Title: Compounds annotated in rat stool by reverse-phase LC-MS/MS in positive ion mode

Stool samples from laboratory rats, from two sets labelled P70 and P91, were analysed together by untargeted C18 reverse-phase liquid chromatography with tandem mass spectrometry in positive ion mode. Compounds were named by matching their fragment spectra against public reference libraries, so each name is a putative annotation, not a confirmed identification.

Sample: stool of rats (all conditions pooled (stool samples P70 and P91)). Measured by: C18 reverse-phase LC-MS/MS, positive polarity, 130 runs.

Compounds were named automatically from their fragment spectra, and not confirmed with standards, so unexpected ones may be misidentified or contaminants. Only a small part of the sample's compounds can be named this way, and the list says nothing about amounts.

Methionine: found in 52 of 130 runs; N1-Acetylspermidine: found in 52 of 130 runs; Asparaginyl-phenylalanine: found in 48 of 130 runs; Gly-Tyr: found in 48 of 130 runs; Valylproline: found in 44 of 130 runs; Riboflavin: found in 37 of 130 runs; Glycyl-phenylalanine: found in 36 of 130 runs; 12-Ketolithocholic acid: found in 35 of 130 runs; Cholic acid: found in 35 of 130 runs; Thr-Phe: found in 34 of 130 runs; Enterolactone: found in 33 of 130 runs; Lithocholic acid: found in 31 of 130 runs; Lumichrome: found in 28 of 130 runs; 5'-Methylthioinosine: found in 26 of 130 runs.
Thymidine: found in 22 of 130 runs; Val-Trp: found in 21 of 130 runs; Uracil: found in 18 of 130 runs; Indolelactic acid: found in 17 of 130 runs; Met-Phe: found in 16 of 130 runs; Arginine: found in 15 of 130 runs; Serylphenylalanine: found in 14 of 130 runs; Pantothenic acid: found in 13 of 130 runs; Glutamic acid: found in 11 of 130 runs; N,N'-Diacetylputrescine: found in 10 of 130 runs; Tyrosyl-proline: found in 10 of 130 runs; Trihydroxycholestanoic acid: found in 9 of 130 runs; 5b-Cholestane-3a,7a,12a,26-tetrol: found in 8 of 130 runs; Trp-Phe: found in 8 of 130 runs.
Val-Tyr: found in 8 of 130 runs; Asp-Phe: found in 7 of 130 runs; Phenylacetylglycine: found in 7 of 130 runs.

Bile acids are prominent: cholic acid alongside the secondary bile acids lithocholic and 12-ketolithocholic acid, which gut bacteria produce by dehydroxylating primary bile acids, and the cholestane intermediates of bile acid synthesis. Several products of gut microbes or diet also appear, including enterolactone, a lignan metabolite made by intestinal bacteria from plant lignans, and lumichrome, a breakdown product of riboflavin. The many short dipeptides are probably left over from protein digestion, but fragment spectra often cannot tell which residue comes first, so the exact sequence of each dipeptide is uncertain.